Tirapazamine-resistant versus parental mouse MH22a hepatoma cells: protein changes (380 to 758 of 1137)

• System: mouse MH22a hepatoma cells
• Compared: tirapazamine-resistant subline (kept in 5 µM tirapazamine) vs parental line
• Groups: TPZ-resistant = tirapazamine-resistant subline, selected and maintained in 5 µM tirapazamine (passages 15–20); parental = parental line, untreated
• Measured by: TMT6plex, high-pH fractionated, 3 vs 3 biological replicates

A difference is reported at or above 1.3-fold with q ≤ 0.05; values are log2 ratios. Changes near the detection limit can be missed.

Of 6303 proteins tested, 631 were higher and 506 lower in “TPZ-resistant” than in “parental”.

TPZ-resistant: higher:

| gene name | protein name | log2 ratio | consistent replicates |
| --- | --- | --- | --- |
| Fam120b | Constitutive coactivator of peroxisome proliferator-activated receptor gamma | +0.7 | 3/3 |
| Heca | Protein Heca | +0.7 | 3/3 |
| Cbr1 | Carbonyl reductase 1 | +0.7 | 3/3 |
| Tnks | Poly [ADP-ribose] polymerase tankyrase-1 | +0.7 | 3/3 |
| Cald1 | Protein Cald1 | +0.7 | 3/3 |
| Ccdc50 | Coiled-coil domain-containing protein 50 | +0.7 | 3/3 |
| Afap1 | Actin filament-associated protein 1 | +0.7 | 3/3 |
| Pdia5 | Protein disulfide-isomerase A5 | +0.7 | 3/3 |
| Ddah2 | Putative hydrolase DDAH2 | +0.7 | 3/3 |
| Garem2 | GRB2-associated and regulator of MAPK protein 2 | +0.7 | 3/3 |
| Hspa4l | Heat shock 70 kDa protein 4L | +0.7 | 3/3 |
| Cgnl1 | Cingulin-like protein 1 | +0.7 | 3/3 |
| H1-1 | Histone H1.1 | +0.7 | 3/3 |
| Unc13b | Protein unc-13 homolog B | +0.7 | 3/3 |
| Uprt | Uracil phosphoribosyltransferase homolog | +0.7 | 3/3 |
| Maged2 | Maged2 protein | +0.7 | 3/3 |
| Maged1 | Melanoma-associated antigen D1 | +0.7 | 3/3 |
| Entpd4 | Ectonucleoside triphosphate diphosphohydrolase 4 | +0.7 | 3/3 |
| Trpv4 | Transient receptor potential cation channel subfamily V member 4 | +0.7 | 3/3 |
| Sync | Syncoilin | +0.7 | 3/3 |
| P3h1 | Prolyl 3-hydroxylase 1 | +0.7 | 3/3 |
| Znf496 | Zinc finger protein 496 | +0.7 | 3/3 |
| Lpp | Lipoma-preferred partner homolog | +0.7 | 3/3 |
| Nceh1 | Neutral cholesterol ester hydrolase 1 | +0.7 | 3/3 |
| Slc30a3 | Probable proton-coupled zinc antiporter SLC30A3 | +0.6 | 3/3 |
| Prps2 | Ribose-phosphate pyrophosphokinase 2 | +0.6 | 3/3 |
| Afmid | Kynurenine formamidase | +0.6 | 3/3 |
| Heg1 | Protein HEG homolog 1 | +0.6 | 3/3 |
| Sptbn1 | Spectrin beta chain, non-erythrocytic 1 | +0.6 | 3/3 |
| Gmip | GEM-interacting protein | +0.6 | 3/3 |
| Nucb2 | Nucleobindin-2 | +0.6 | 3/3 |
| Xxylt1 | Xyloside xylosyltransferase 1 | +0.6 | 3/3 |
| Trim47 | E3 ubiquitin-protein ligase TRIM47 | +0.6 | 3/3 |
| Numbl | Numb-like protein | +0.6 | 3/3 |
| Poglut1 | Protein O-glucosyltransferase 1 | +0.6 | 3/3 |
| Dvl3 | Segment polarity protein dishevelled homolog DVL-3 | +0.6 | 3/3 |
| Fmn1 | Formin-1 | +0.6 | 3/3 |
| Uhrf2 | E3 ubiquitin-protein ligase UHRF2 | +0.6 | 3/3 |
| Fgfr1op2 | FGFR1 oncogene partner 2 homolog | +0.6 | 3/3 |
| Mef2a | Myocyte-specific enhancer factor 2A | +0.6 | 3/3 |
| Pnpo | Pyridoxine-5'-phosphate oxidase | +0.6 | 3/3 |
| Tor1b | Torsin-1B | +0.6 | 3/3 |
| Nr2f6 | Nuclear receptor subfamily 2 group F member 6 | +0.6 | 3/3 |
| Bbx | HMG box transcription factor BBX | +0.6 | 3/3 |
| Large | Glycosyltransferase-like protein LARGE1 | +0.6 | 3/3 |
| Hmgb3 | High mobility group protein B3 | +0.6 | 3/3 |
| Dhx32 | DEAH (Asp-Glu-Ala-His) box polypeptide 32, isoform CRA_b | +0.6 | 3/3 |
| Nqo1 | NAD(P)H dehydrogenase [quinone] 1 | +0.6 | 3/3 |
| Ablim1 | Actin-binding LIM protein 1 | +0.6 | 3/3 |
| Col18a1 | Collagen alpha-1(XVIII) chain | +0.6 | 3/3 |
| Ap1s2 | AP-1 complex subunit sigma-2 | +0.6 | 3/3 |
| Ckap2 | Cytoskeleton-associated protein 2 | +0.6 | 3/3 |
| Eeig1 | Early estrogen-induced gene 1 protein | +0.6 | 3/3 |
| Itgav | Integrin alpha-V | +0.6 | 3/3 |
| Nipsnap3b | Protein NipSnap homolog 3B | +0.6 | 3/3 |
| Hmmr | Hyaluronan mediated motility receptor | +0.6 | 3/3 |
| Elmod2 | ELMO domain-containing protein 2 | +0.6 | 3/3 |
| Gstm4 | Glutathione S-transferase Mu 4 | +0.6 | 3/3 |
| Sort1 | Sortilin | +0.6 | 3/3 |
| Vps13a | Intermembrane lipid transfer protein VPS13A | +0.6 | 3/3 |
| Arfgef3 | Brefeldin A-inhibited guanine nucleotide-exchange protein 3 | +0.6 | 3/3 |
| Tpm2 | Tropomyosin beta chain | +0.6 | 3/3 |
| Mmrn2 | Multimerin-2 | +0.6 | 3/3 |
| Ubxn6 | UBX domain-containing protein 6 | +0.6 | 3/3 |
| Rnf14 | E3 ubiquitin-protein ligase RNF14 | +0.6 | 3/3 |
| Ly75 | Lymphocyte antigen 75 | +0.6 | 3/3 |
| Uevld | Ubiquitin-conjugating enzyme E2 variant 3 | +0.6 | 3/3 |
| Fam76a | Protein FAM76A | +0.6 | 3/3 |
| Fbxo7 | F-box only protein 7 | +0.6 | 3/3 |
| Shroom3 | Protein Shroom3 | +0.6 | 3/3 |
| Lrrc41 | Leucine-rich repeat-containing protein 41 | +0.6 | 3/3 |
| Camk1 | Calcium/calmodulin-dependent protein kinase I | +0.6 | 3/3 |
| Pon3 | Serum paraoxonase/lactonase 3 | +0.6 | 3/3 |
| Aurka | Aurora kinase A | +0.6 | 3/3 |
| Acox1 | Peroxisomal acyl-coenzyme A oxidase 1 | +0.6 | 3/3 |
| Ppp6r1 | Serine/threonine-protein phosphatase 6 regulatory subunit 1 | +0.6 | 3/3 |
| Nxf3 | Nuclear export factor 3 | +0.6 | 3/3 |
| Pdcd4 | Programmed cell death protein 4 | +0.6 | 3/3 |
| Zfyve1 | Zinc finger FYVE domain-containing protein 1 | +0.6 | 3/3 |
| Ptpn13 | Protein tyrosine phosphatase, non-receptor type 13 | +0.6 | 3/3 |
| Mlf2 | Myeloid leukemia factor 2 | +0.6 | 3/3 |
| Myorg | Myogenesis-regulating glycosidase | +0.6 | 3/3 |
| Ift140 | Intraflagellar transport protein 140 homolog | +0.6 | 3/3 |
| Ctc1 | CST complex subunit CTC1 | +0.6 | 3/3 |
| Bach1 | Transcription regulator protein BACH1 | +0.6 | 3/3 |
| Znf516 | Zinc finger protein 516 | +0.6 | 3/3 |
| Fbxl3 | F-box/LRR-repeat protein 3 | +0.6 | 3/3 |
| Tbcel | Tubulin-specific chaperone cofactor E-like protein | +0.6 | 3/3 |
| Gns | N-acetylglucosamine-6-sulfatase | +0.6 | 3/3 |
| Aebp2 | Zinc finger protein AEBP2 | +0.6 | 3/3 |
| Rab11fip5 | Rab11 family-interacting protein 5 | +0.6 | 3/3 |
| Sp140 | Protein Sp140 | +0.6 | 3/3 |
| Ctnnd1 | Catenin delta-1 | +0.6 | 3/3 |
| Enkd1 | Enkurin domain-containing protein 1 | +0.6 | 3/3 |
| Fbxo3 | F-box only protein 3 | +0.6 | 3/3 |
| Ankrd40 | Ankyrin repeat domain-containing protein 40 | +0.6 | 3/3 |
| Akr1b1 | Aldo-keto reductase family 1 member B1 | +0.6 | 3/3 |
| Akr1b8 | Aldose reductase-related protein 2 | +0.6 | 3/3 |
| Sptan1 | Spectrin alpha chain, non-erythrocytic 1 | +0.6 | 3/3 |
| Exog | Nuclease EXOG, mitochondrial | +0.6 | 3/3 |
| Hspb1 | Heat shock protein beta-1 | +0.6 | 3/3 |
| Kif20a | Kinesin-like protein KIF20A | +0.6 | 3/3 |
| Ikbkg | NF-kappa-B essential modulator | +0.6 | 3/3 |
| Msl1 | Male-specific lethal 1 homolog | +0.6 | 3/3 |
| Adgra3 | Adhesion G protein-coupled receptor A3 | +0.6 | 3/3 |
| Dennd4c | DENN domain-containing protein 4C | +0.6 | 3/3 |
| Hspg2 | Basement membrane-specific heparan sulfate proteoglycan core protein | +0.6 | 3/3 |
| Enpp5 | Ectonucleotide pyrophosphatase/phosphodiesterase family member 5 | +0.6 | 3/3 |
| Pqbp1 | Polyglutamine-binding protein 1 | +0.6 | 3/3 |
| Fam118a | Protein FAM118A | +0.6 | 3/3 |
| Hook3 | Protein Hook homolog 3 | +0.6 | 3/3 |
| Epn2 | Epsin-2 | +0.6 | 3/3 |
| Nde1 | Nuclear distribution protein nudE homolog 1 | +0.6 | 3/3 |
| Naglu | Alpha-N-acetylglucosaminidase | +0.6 | 3/3 |
| Chpf2 | MCG16489, isoform CRA_a | +0.6 | 3/3 |
| Cdca2 | Cell division cycle-associated protein 2 | +0.6 | 3/3 |
| Cacnb3 | Voltage-dependent L-type calcium channel subunit beta-3 | +0.6 | 3/3 |
| Klhl22 | Kelch-like protein 22 | +0.6 | 3/3 |
| Shfl | Shiftless antiviral inhibitor of ribosomal frameshifting protein homolog | +0.5 | 3/3 |
| Lztr1 | Leucine-zipper-like transcriptional regulator 1 | +0.5 | 3/3 |
| Dcbld2 | Discoidin, CUB and LCCL domain-containing protein 2 | +0.5 | 3/3 |
| Lipe | Hormone-sensitive lipase | +0.5 | 3/3 |
| Sowahb | Ankyrin repeat domain-containing protein SOWAHB | +0.5 | 3/3 |
| Mdk | Midkine | +0.5 | 3/3 |
| Tpm1 | Tropomyosin alpha-1 chain | +0.5 | 3/3 |
| Pls1 | Plastin-1 | +0.5 | 3/3 |
| Hp1bp3 | Heterochromatin protein 1-binding protein 3 | +0.5 | 3/3 |
| Gopc | Golgi-associated PDZ and coiled-coil motif-containing protein | +0.5 | 3/3 |
| Ehhadh | Peroxisomal bifunctional enzyme | +0.5 | 3/3 |
| Acsf2 | Medium-chain acyl-CoA ligase ACSF2, mitochondrial | +0.5 | 3/3 |
| Unkl | Putative E3 ubiquitin-protein ligase UNKL | +0.5 | 3/3 |
| Golga1 | Golgin subfamily A member 1 | +0.5 | 3/3 |
| Arid5b | AT-rich interactive domain-containing protein 5B | +0.5 | 3/3 |
| Man2b2 | Epididymis-specific alpha-mannosidase | +0.5 | 3/3 |
| Kpna1 | Importin subunit alpha-5 | +0.5 | 3/3 |
| Prpsap2 | Phosphoribosyl pyrophosphate synthase-associated protein 2 | +0.5 | 3/3 |
| Acbd4 | Protein Acbd4 | +0.5 | 3/3 |
| Chmp2b | Charged multivesicular body protein 2b | +0.5 | 3/3 |
| Tmem87b | Transmembrane protein 87B | +0.5 | 3/3 |
| Tns3 | Tensin-3 | +0.5 | 3/3 |
| Ndrg2 | Protein NDRG2 | +0.5 | 3/3 |
| Abcc5 | ATP-binding cassette sub-family C member 5 | +0.5 | 3/3 |
| Camsap3 | Calmodulin-regulated spectrin-associated protein 3 | +0.5 | 3/3 |
| H2-D1 | H-2 class I histocompatibility antigen, D-K alpha chain | +0.5 | 3/3 |
| Saraf | Store-operated calcium entry-associated regulatory factor | +0.5 | 3/3 |
| Glg1 | Golgi apparatus protein 1 | +0.5 | 3/3 |
| Samd4a | Protein Smaug homolog 1 | +0.5 | 3/3 |
| Fyco1 | FYVE and coiled-coil domain-containing protein 1 | +0.5 | 3/3 |
| Mgst1 | Microsomal glutathione S-transferase 1 | +0.5 | 3/3 |
| Palld | Palladin | +0.5 | 3/3 |
| Cblb | Casitas B-lineage lymphoma b | +0.5 | 3/3 |
| Rab11fip1 | Rab11 family-interacting protein 1 | +0.5 | 3/3 |
| Dcp2 | m7GpppN-mRNA hydrolase | +0.5 | 3/3 |
| Cdadc1 | Cytidine and dCMP deaminase domain-containing protein 1 | +0.5 | 3/3 |
| Stmn1 | Stathmin | +0.5 | 3/3 |
| Bicd2 | Bicaudal D homolog 2 (Drosophila), isoform CRA_a | +0.5 | 3/3 |
| Tradd | TNFRSF1A-associated via death domain | +0.5 | 3/3 |
| Erbb2 | Receptor tyrosine-protein kinase erbB-2 | +0.5 | 3/3 |
| Cep68 | Centrosomal protein of 68 kDa | +0.5 | 3/3 |
| Mycbp | c-Myc-binding protein | +0.5 | 3/3 |
| Ppp1r12c | Protein phosphatase 1 regulatory subunit 12C | +0.5 | 3/3 |
| Jade3 | Protein Jade-3 | +0.5 | 3/3 |
| Rbp1 | Retinol-binding protein 1 | +0.5 | 3/3 |
| Ccdc88a | Girdin | +0.5 | 3/3 |
| Wnt6 | Protein Wnt-6 | +0.5 | 3/3 |
| Znf654 | Zinc finger protein 654 | +0.5 | 3/3 |
| Atp2c1 | Calcium-transporting ATPase | +0.5 | 3/3 |
| Fhip2a | FHF complex subunit HOOK interacting protein 2A | +0.5 | 3/3 |
| Parp9 | Protein mono-ADP-ribosyltransferase PARP9 | +0.5 | 3/3 |
| G3UWD7 |  | +0.5 | 3/3 |
| Hmgb2 | High mobility group protein B2 | +0.5 | 3/3 |
| Trim21 | E3 ubiquitin-protein ligase TRIM21 | +0.5 | 3/3 |
| Lrrcc1 | Leucine-rich repeat and coiled-coil domain-containing protein 1 | +0.5 | 3/3 |
| Dync1li2 | Cytoplasmic dynein 1 light intermediate chain 2 | +0.5 | 3/3 |
| Ube2l3 | Ubiquitin-conjugating enzyme E2 L3 | +0.5 | 3/3 |
| Mafg | Transcription factor MafG | +0.5 | 3/3 |
| Atad1 | Outer mitochondrial transmembrane helix translocase | +0.5 | 3/3 |
| Prkcz | Protein kinase C zeta type | +0.5 | 3/3 |
| Tmem245 | Transmembrane protein 245 | +0.5 | 3/3 |
| Gaa | Lysosomal alpha-glucosidase | +0.5 | 3/3 |
| Dtx3l | E3 ubiquitin-protein ligase DTX3L | +0.5 | 3/3 |
| Pcbd1 | Pterin-4-alpha-carbinolamine dehydratase | +0.5 | 3/3 |
| Nfia | Nuclear factor 1 | +0.5 | 3/3 |
| Spry1 | Protein sprouty homolog 1 | +0.5 | 3/3 |
| Bcam | Basal cell adhesion molecule | +0.5 | 3/3 |
| 8030474K03Rik | Protein 8030474K03Rik | +0.5 | 3/3 |
| Prosc | Proline synthase co-transcribed bacterial homolog protein | +0.5 | 3/3 |
| Sharpin | Sharpin | +0.5 | 3/3 |
| Crot | Peroxisomal carnitine O-octanoyltransferase | +0.5 | 3/3 |

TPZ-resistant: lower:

| symbol | description | log2 ratio | consistent replicates |
| --- | --- | --- | --- |
| Vkorc1l1 | Vitamin K epoxide reductase complex subunit 1-like protein 1 | -0.6 | 3/3 |
| Nsdhl | NAD(P) dependent steroid dehydrogenase-like | -0.6 | 3/3 |
| Wdr3 | WD repeat-containing protein 3 | -0.6 | 3/3 |
| Acot7 | Cytosolic acyl coenzyme A thioester hydrolase | -0.6 | 3/3 |
| Pwp1 | Periodic tryptophan protein 1 homolog | -0.6 | 3/3 |
| Ndrg1 | N-myc downstream regulated gene 1 | -0.6 | 3/3 |
| Tst | Thiosulfate sulfurtransferase | -0.6 | 3/3 |
| Utp15 | U3 small nucleolar RNA-associated protein 15 homolog | -0.6 | 3/3 |
| Psmd5 | 26S proteasome non-ATPase regulatory subunit 5 | -0.6 | 3/3 |
| Sipa1l3 | Signal-induced proliferation-associated 1-like protein 3 | -0.6 | 3/3 |
| Kntc1 | Kinetochore-associated protein 1 | -0.6 | 3/3 |
| Phykpl | 5-phosphohydroxy-L-lysine phospho-lyase | -0.6 | 3/3 |
| Lrrc40 | Leucine rich repeat containing 40, isoform CRA_a | -0.6 | 3/3 |
| Ccnh | Cyclin-H | -0.6 | 3/3 |
| Ttc39b | Tetratricopeptide repeat protein 39B | -0.6 | 3/3 |
| Bsg | Basigin | -0.5 | 3/3 |
| Gtf2i | General transcription factor II-I | -0.5 | 3/3 |
| Slc25a32 | Solute carrier family 25 member 32 | -0.5 | 3/3 |
| Nabp1 | SOSS complex subunit B2 | -0.5 | 3/3 |
| Plec | Plectin | -0.5 | 3/3 |
| Vps45 | Vacuolar protein sorting-associated protein 45 | -0.5 | 3/3 |
| Mtap | S-methyl-5'-thioadenosine phosphorylase | -0.5 | 3/3 |
| Lss | Lanosterol synthase | -0.5 | 3/3 |
| Ahnak2 | Protein Ahnak2 | -0.5 | 3/3 |
| Dnttip2 | Deoxynucleotidyltransferase terminal-interacting protein 2 | -0.5 | 3/3 |
| Cryz | Quinone oxidoreductase | -0.5 | 3/3 |
| Cpne1 | Copine-1 | -0.5 | 3/3 |
| Nab2 | NGFI-A-binding protein 2 | -0.5 | 3/3 |
| Srm | Spermidine synthase | -0.5 | 3/3 |
| Iqgap2 | Ras GTPase-activating-like protein IQGAP2 | -0.5 | 3/3 |
| Rsu1 | Ras suppressor protein 1 | -0.5 | 3/3 |
| Nudt14 | Uridine diphosphate glucose pyrophosphatase NUDT14 | -0.5 | 3/3 |
| Rrp12 | RRP12-like protein | -0.5 | 3/3 |
| Itgb1bp1 | Integrin beta-1-binding protein 1 | -0.5 | 3/3 |
| Cox6b1 | Cytochrome c oxidase subunit 6B1 | -0.5 | 3/3 |
| Bfsp1 | Filensin | -0.5 | 3/3 |
| Mrpl50 | Large ribosomal subunit protein mL50 | -0.5 | 3/3 |
| Gnl3 | Guanine nucleotide-binding protein-like 3 | -0.5 | 3/3 |
| Polr1b | DNA-directed RNA polymerase I subunit RPA2 | -0.5 | 3/3 |
| Ext1 | Exostosin-1 | -0.5 | 3/3 |
| Adsl | Adenylosuccinate lyase | -0.5 | 3/3 |
| Cstb | Cystatin-B | -0.5 | 3/3 |
| Myg1 | MYG1 exonuclease | -0.5 | 3/3 |
| Sub1 | Activated RNA polymerase II transcriptional coactivator p15 | -0.5 | 3/3 |
| Ddx18 | ATP-dependent RNA helicase DDX18 | -0.5 | 3/3 |
| Fis1 | Fission 1 (Mitochondrial outer membrane) homolog (Yeast), isoform CRA_c | -0.5 | 3/3 |
| Axl | Tyrosine-protein kinase receptor UFO | -0.5 | 3/3 |
| Ddx20 | Probable ATP-dependent RNA helicase DDX20 | -0.5 | 3/3 |
| Mgme1 | Mitochondrial genome maintenance exonuclease 1 | -0.5 | 3/3 |
| Ndufs6 | NADH dehydrogenase [ubiquinone] iron-sulfur protein 6, mitochondrial | -0.5 | 3/3 |
| Baz1b | Tyrosine-protein kinase BAZ1B | -0.5 | 3/3 |
| Magohb | Mago nashi protein | -0.5 | 3/3 |
| Anp32e | Acidic leucine-rich nuclear phosphoprotein 32 family member E | -0.5 | 3/3 |
| Zcchc9 | Zinc finger CCHC domain-containing protein 9 | -0.5 | 3/3 |
| Cycs | Cytochrome c, somatic | -0.5 | 3/3 |
| Tbc1d31 | TBC1 domain family member 31 | -0.5 | 3/3 |
| Lamtor3 | Ragulator complex protein LAMTOR3 | -0.5 | 3/3 |
| Lgals3 | Galectin-3 | -0.5 | 3/3 |
| Micall2 | MICAL-like protein 2 | -0.5 | 3/3 |
| Glrx5 | Glutaredoxin-related protein 5, mitochondrial | -0.5 | 3/3 |
| Cox5b | Cytochrome c oxidase subunit 5B, mitochondrial | -0.5 | 3/3 |
| Ndufa2 | NADH dehydrogenase [ubiquinone] 1 alpha subcomplex subunit 2 | -0.5 | 3/3 |
| Lmtk2 | Serine/threonine-protein kinase LMTK2 | -0.5 | 3/3 |
| Eif2s2 | Eif2s2 protein | -0.5 | 3/3 |
| Rbm28 | RNA-binding protein 28 | -0.5 | 3/3 |
| Sdcbp | Syntenin-1 | -0.5 | 3/3 |
| Eef2 | Elongation factor 2 | -0.5 | 3/3 |
| Bcap29 | B-cell receptor-associated protein 29 | -0.5 | 3/3 |
| Actn1 | Alpha actinin 1a | -0.5 | 3/3 |
| Acadm | Medium-chain specific acyl-CoA dehydrogenase, mitochondrial | -0.5 | 3/3 |
| Emc10 | ER membrane protein complex subunit 10 | -0.5 | 3/3 |
| Cnnm4 | Metal transporter CNNM4 | -0.5 | 3/3 |
| Mtdh | Protein LYRIC | -0.5 | 3/3 |
| Camk2d | Calcium/calmodulin-dependent protein kinase type II subunit delta | -0.5 | 3/3 |
| Bzw2 | eIF5-mimic protein 1 | -0.5 | 3/3 |
| Psd4 | PH and SEC7 domain-containing protein 4 | -0.5 | 3/3 |
| Znf655 | Zinc finger protein 655 | -0.5 | 3/3 |
| Tra2a | Transformer-2 protein homolog alpha | -0.5 | 3/3 |
| Nmt2 | Glycylpeptide N-tetradecanoyltransferase | -0.5 | 3/3 |
| Cyc1 | Cytochrome c1, heme protein, mitochondrial | -0.5 | 3/3 |
| Nmt1 | Glycylpeptide N-tetradecanoyltransferase 1 | -0.5 | 3/3 |
| Slc23a2 | Solute carrier family 23 member 2 | -0.5 | 3/3 |
| Wars1 | Tryptophan--tRNA ligase, cytoplasmic | -0.5 | 3/3 |
| Nap1l4 | Nucleosome assembly protein 1-like 4 | -0.5 | 3/3 |
| Ftsj3 | pre-rRNA 2'-O-ribose RNA methyltransferase FTSJ3 | -0.5 | 3/3 |
| Hspa14 | Heat shock 70 kDa protein 14 | -0.5 | 3/3 |
| Cars1 | Cysteine--tRNA ligase, cytoplasmic | -0.5 | 3/3 |
| Pstpip1 | Proline-serine-threonine phosphatase-interacting protein 1 | -0.5 | 3/3 |
| Baiap2 | Brain-specific angiogenesis inhibitor 1-associated protein 2 | -0.5 | 3/3 |
| Mthfd2 | Bifunctional methylenetetrahydrofolate dehydrogenase/cyclohydrolase, mitochondrial | -0.5 | 3/3 |
| Q9CQ90 | Uncharacterized protein C9orf85 homolog | -0.5 | 3/3 |
| Notch2 | Neurogenic locus notch homolog protein 2 | -0.5 | 3/3 |
| Rrp8 | Ribosomal RNA-processing protein 8 | -0.5 | 3/3 |
| Prpf3 | U4/U6 small nuclear ribonucleoprotein Prp3 | -0.5 | 3/3 |
| Utp18 | U3 small nucleolar RNA-associated protein 18 homolog | -0.5 | 3/3 |
| Btf3 | Transcription factor BTF3 | -0.5 | 3/3 |
| Gale | UDP-glucose 4-epimerase | -0.5 | 3/3 |
| Mphosph10 | U3 small nucleolar ribonucleoprotein protein MPP10 | -0.5 | 3/3 |
| Npm3 | Nucleoplasmin-3 | -0.5 | 3/3 |
| Top1 | DNA topoisomerase 1 | -0.5 | 3/3 |
| Eif6 | Eukaryotic translation initiation factor 6 | -0.5 | 3/3 |
| Fastkd5 | FAST kinase domain-containing protein 5, mitochondrial | -0.5 | 3/3 |
| Slc20a1 | Sodium-dependent phosphate transporter 1 | -0.5 | 3/3 |
| Wipi2 | WD repeat domain phosphoinositide-interacting protein 2 | -0.5 | 3/3 |
| Ero1a | ERO1-like protein alpha | -0.5 | 3/3 |
| Raly | RNA-binding protein Raly | -0.5 | 3/3 |
| Eef1g | Elongation factor 1-gamma | -0.5 | 3/3 |
| Nt5dc2 | 5'-nucleotidase domain containing 2 | -0.5 | 3/3 |
| Ndufs1 | NADH-ubiquinone oxidoreductase 75 kDa subunit, mitochondrial | -0.5 | 3/3 |
| Msto1 | Protein misato homolog 1 | -0.5 | 3/3 |
| Eps8l2 | Epidermal growth factor receptor kinase substrate 8-like protein 2 | -0.5 | 3/3 |
| Utp20 | Small subunit processome component 20 homolog | -0.5 | 3/3 |
| Ptk2 | Focal adhesion kinase 1 | -0.5 | 3/3 |
| Ptdss2 | Phosphatidylserine synthase 2 | -0.5 | 3/3 |
| Usp36 | Ubiquitin carboxyl-terminal hydrolase 36 | -0.5 | 3/3 |
| Sec24d | Protein Sec24d | -0.5 | 3/3 |
| Tspan3 | Tetraspanin | -0.5 | 3/3 |
| Larp7 | La-related protein 7 | -0.5 | 3/3 |
| Foxk1 | Forkhead box protein K1 | -0.5 | 3/3 |
| Septin9 | Septin-9 | -0.5 | 3/3 |
| Zkscan8 | Protein Zkscan8 | -0.5 | 3/3 |
| Pigk | GPI-anchor transamidase | -0.5 | 3/3 |
| Eif2s3x | Eukaryotic translation initiation factor 2 subunit 3, X-linked | -0.5 | 3/3 |
| Larp4 | La-related protein 4 | -0.5 | 3/3 |
| 2200002D01Rik | RIKEN cDNA 2200002D01 gene | -0.5 | 3/3 |
| Rps21 | Small ribosomal subunit protein eS21 | -0.5 | 3/3 |
| Rap1gds1 | Rap1 GTPase-GDP dissociation stimulator 1 | -0.5 | 3/3 |
| Zbtb38 | CtBP-interacting BTB zinc finger protein | -0.5 | 3/3 |
| Tmem120a | Transmembrane protein 120A | -0.5 | 3/3 |
| Mapre1 | Microtubule-associated protein RP/EB family member 1 | -0.5 | 3/3 |
| Plcd3 | 1-phosphatidylinositol 4,5-bisphosphate phosphodiesterase delta-3 | -0.5 | 3/3 |
| Tusc3 | Dolichyl-diphosphooligosaccharide--protein glycosyltransferase subunit TUSC3 | -0.5 | 3/3 |
| Tbca | Tubulin-specific chaperone A | -0.5 | 3/3 |
| Serinc1 | Axotomy induced glycoprotein 2 | -0.5 | 3/3 |
| Vav2 | Guanine nucleotide exchange factor VAV2 | -0.5 | 3/3 |
| Pank2 | Pantothenate kinase 2, mitochondrial | -0.5 | 3/3 |
| Wdr43 | WD repeat-containing protein 43 | -0.5 | 3/3 |
| Pdp2 | [Pyruvate dehydrogenase [acetyl-transferring]]-phosphatase 2, mitochondrial | -0.5 | 3/3 |
| Ndufv1 | NADH dehydrogenase [ubiquinone] flavoprotein 1, mitochondrial | -0.5 | 3/3 |
| Acp6 | Lysophosphatidic acid phosphatase type 6 | -0.5 | 3/3 |
| Maff | Transcription factor MafF | -0.5 | 3/3 |
| Rps28 | 40S ribosomal protein S28 | -0.5 | 3/3 |
| Erh | Enhancer of rudimentary homolog | -0.5 | 3/3 |
| Pcyt2 | Ethanolamine-phosphate cytidylyltransferase | -0.5 | 3/3 |
| Lamtor2 | Ragulator complex protein LAMTOR2 | -0.5 | 3/3 |
| Irs2 | Insulin receptor substrate 2 | -0.5 | 3/3 |
| Mars | Methionine--tRNA ligase, cytoplasmic | -0.5 | 3/3 |
| Cbarp | Voltage-dependent calcium channel beta subunit-associated regulatory protein | -0.5 | 3/3 |
| Ahnak | Protein Ahnak | -0.5 | 3/3 |
| Ddx27 | Probable ATP-dependent RNA helicase DDX27 | -0.5 | 3/3 |
| Sptbn2 | Protein Sptbn2 | -0.5 | 3/3 |
| Ppa1 | Inorganic pyrophosphatase | -0.5 | 3/3 |
| Mindy1 | Ubiquitin carboxyl-terminal hydrolase MINDY-1 | -0.4 | 3/3 |
| Unc5b | Netrin receptor UNC5B | -0.4 | 3/3 |
| Utp4 | U3 small nucleolar RNA-associated protein 4 homolog | -0.4 | 3/3 |
| Hnrnpd | Heterogeneous nuclear ribonucleoprotein D, isoform CRA_b | -0.4 | 3/3 |
| Slc25a24 | Mitochondrial adenyl nucleotide antiporter SLC25A24 | -0.4 | 3/3 |
| Stx11 | Syntaxin-11 | -0.4 | 3/3 |
| Tars1 | Threonine--tRNA ligase 1, cytoplasmic | -0.4 | 3/3 |
| Ddx55 | ATP-dependent RNA helicase DDX55 | -0.4 | 3/3 |
| Aimp2 | Aminoacyl tRNA synthase complex-interacting multifunctional protein 2 | -0.4 | 3/3 |
| Pnpla7 | Patatin-like phospholipase domain-containing protein 7 | -0.4 | 3/3 |
| Pigt | GPI-anchor transamidase component PIGT | -0.4 | 3/3 |
| Gtpbp1 | GTP-binding protein 1 | -0.4 | 3/3 |
| Mccc2 | Methylcrotonoyl-CoA carboxylase beta chain, mitochondrial | -0.4 | 3/3 |
| Brix1 | Ribosome biogenesis protein BRX1 homolog | -0.4 | 3/3 |
| Pom121 | Nuclear envelope pore membrane protein POM 121 | -0.4 | 3/3 |
| Atpsckmt | ATP synthase subunit C lysine N-methyltransferase | -0.4 | 3/3 |
| Manbal | Protein MANBAL | -0.4 | 3/3 |
| Acaa2 | 3-ketoacyl-CoA thiolase, mitochondrial | -0.4 | 3/3 |
| Mccc1 | Methylcrotonoyl-CoA carboxylase subunit alpha, mitochondrial | -0.4 | 3/3 |
| Nup50 | Nuclear pore complex protein Nup50 | -0.4 | 3/3 |
| Ddx24 | ATP-dependent RNA helicase DDX24 | -0.4 | 3/3 |
| Pip5k1a | Phosphatidylinositol 4-phosphate 5-kinase type-1 alpha | -0.4 | 3/3 |
| Rtca | Protein Rtca | -0.4 | 3/3 |
| Lmo7 | Protein Lmo7 | -0.4 | 3/3 |
| Dimt1 | Dimethyladenosine transferase | -0.4 | 3/3 |
| Xrn2 | 5'-3' exoribonuclease 2 | -0.4 | 3/3 |
| Rars1 | Arginine--tRNA ligase, cytoplasmic | -0.4 | 3/3 |
| Cttn | Src substrate cortactin | -0.4 | 3/3 |
| Sars | Serine--tRNA ligase, cytoplasmic | -0.4 | 3/3 |
| Wdr46 | WD repeat-containing protein 46 | -0.4 | 3/3 |
| Shq1 | Protein SHQ1 homolog | -0.4 | 3/3 |
| Tbl3 | Transducin beta-like protein 3 | -0.4 | 3/3 |
| Dcaf13 | DDB1- and CUL4-associated factor 13 | -0.4 | 3/3 |
| Gfod1 | Glucose-fructose oxidoreductase domain-containing protein 1 | -0.4 | 3/3 |
| Minpp1 | Multiple inositol polyphosphate phosphatase 1 | -0.4 | 3/3 |
| Dctpp1 | dCTP pyrophosphatase 1 | -0.4 | 3/3 |
| Pak1ip1 | p21-activated protein kinase-interacting protein 1 | -0.4 | 3/3 |
| D3YYL7 | Protein Gm10126 | -0.4 | 3/3 |